**Polar metabolites in blood plasma of healthy goats by reversed-phase LC-MS, positive mode**

Blood plasma was collected from healthy dairy goats (Capra hircus) as part of building a metabolite atlas of goat biofluids. Metabolites were extracted with a methanol–chloroform mixture and analysed by reversed-phase liquid chromatography coupled to high-resolution Orbitrap mass spectrometry in positive ionisation mode.

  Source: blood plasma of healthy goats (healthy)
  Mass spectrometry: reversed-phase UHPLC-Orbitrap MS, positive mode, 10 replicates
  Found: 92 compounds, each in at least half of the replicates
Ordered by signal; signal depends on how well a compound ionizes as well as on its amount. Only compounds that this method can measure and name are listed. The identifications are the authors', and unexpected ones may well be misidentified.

  Hippuric acid
  Betaine
  Valine
  Phenylalanine
  5-Aminopentanoic acid
  Tryptophan
  Tyrosine
  Pyroglutamic acid
  Creatine
  Proline
  Nicotinamide
  Glycocholic acid
  Paraxanthine
  Hypoxanthine
  Indoleacetic acid
  N-Acetylalanine
  Carnitine
  Creatinine
  Methionine
  Arginine
  Kynurenine
  Inosine
  Lysine
  Uracil
  Acetylglycine
  Glutamine
  Citrulline
  Cinnamic acid
  N-Acetyllysine
  Uric acid
  Cytosine
  Ureidopropionic acid
  Allantoin
  Glutamic acid
  beta-Alanine
  2-Aminophenol
  Thymine
  Histidine
  Ornithine
  Xanthine
  Threonine
  N-Acetylphenylalanine
  Pyridoxamine
  Oleic acid
  4-Trimethylammoniobutanoic acid
  Adipic acid
  N6,N6,N6-Trimethyllysine
  GABA
  LTB4
  3-Methylhistidine
  Diaminopimelic acid
  MG 14:0
  Lumichrome
  Urocanic acid
  4-Hydroxyproline or 5-Aminolevulinic acid
  Glycerophosphocholine
  Carnosine
  Adenosine
  4-Hydroxyphenylpyruvic acid
  Glycine
  Suberic acid
  5'-Methylthioadenosine
  12-Hydroxydodecanoic acid
  Serine
  2',4'-Dihydroxyacetophenone
  N-Acetylaspartic acid
  Epinephrine
  N-Acetylserine
  Galactosamine
  N-Acetylleucine
  3-Hydroxydecanoic acid
  Asparagine
  Taurine
  5-Hydroxyindoleacetic acid
  Tryptamine
  Biotin
  Adenine
  Guanidoacetic acid
  4-Guanidinobutanoic acid
  N-Acetylglutamic acid
  Cortisol
  Glyceryl monoacetate
  GMP
  Cholic acid
  Pipecolic acid
  Putrescine
  Theobromine
  Aspartic acid
  Palmitic acid
  Quinic acid
  Homogentisic acid
  Choline

Hippuric acid ranks near the top. In ruminants it is formed largely from benzoic acid produced by rumen microbes breaking down plant phenolics. Betaine, valine, phenylalanine and tryptophan also give strong signals, but response differs greatly between compounds in electrospray, so signal intensity is not a direct measure of concentration.